## At5g64500 Probable sphingolipid transporter spinster homolog 2, Arabidopsis thaliana [Q9FLG8]

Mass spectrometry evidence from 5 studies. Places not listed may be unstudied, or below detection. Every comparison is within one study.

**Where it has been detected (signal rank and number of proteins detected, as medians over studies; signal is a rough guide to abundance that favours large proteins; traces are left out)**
- seed	no. 3300 of 7800 (1 study)
- root	no. 3800 of 7600 (3 studies, 2400 to 4100)

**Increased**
- nitrogen starvation vs control with nitrogen [Arabidopsis thaliana Col-0 plants]: 2.5x (n=4)
- nitrogen starvation vs control with nitrogen, in atg5 knockout [Arabidopsis thaliana plants]: 5.1x (n=4)
- nitrogen starvation vs control with nitrogen, in atg8 nine-gene mutant [Arabidopsis thaliana plants]: 3.1x (n=4)